# Pi15, Peptidase inhibitor 15 in Mus musculus [Q8BS03]

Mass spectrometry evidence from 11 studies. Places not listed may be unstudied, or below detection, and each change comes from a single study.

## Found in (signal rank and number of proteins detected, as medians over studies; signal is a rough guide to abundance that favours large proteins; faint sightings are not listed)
- thoracic aorta — rank 1100 of 7900 (1 study)
- aortic root — rank 620 of 2400 (1 study)
- aorta — rank 940 of 4000 (4 studies, 210 to 2200)
- small mesenteric artery — rank 520 of 1100 (1 study)
- tenocytes — rank 4300 of 6200 (1 study)
- embryonic fibroblasts — rank 5300 of 8800 (1 study)

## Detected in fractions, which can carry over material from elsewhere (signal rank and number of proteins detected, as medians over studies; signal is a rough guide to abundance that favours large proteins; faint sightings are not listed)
- bone marrow, membranes — rank 2300 of 8900 (1 study)

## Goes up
- cytoplasmic fraction of bone marrow cells from INR leukemic mice co-cultured with bone marrow endothelial cells | Compound 27 Elovl1 inhibitor (5 days) vs vehicle | 2.5× (n=3)
- membrane fraction of bone marrow cells from INR leukemic mice co-cultured with bone marrow endothelial cells | Compound 27 Elovl1 inhibitor (7 days) vs vehicle | 4.9× (n=3)

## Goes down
- cultured NG2-positive pericytes from mouse skin | siRNA knockdown vs negative control siRNA | 3.9× (n=3)